**Sulfhydryl light chain (MGAL_10B060016) in Mytilus galloprovincialis [A0A8B6FY03]**

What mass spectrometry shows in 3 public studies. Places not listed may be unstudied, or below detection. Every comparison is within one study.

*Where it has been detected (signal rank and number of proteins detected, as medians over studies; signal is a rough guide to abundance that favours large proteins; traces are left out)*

* hemocytes  rank 110 of 1100 (1 study)
* gill  rank 340 of 3600 (1 study)
* oocytes  rank 540 of 2700 (1 study)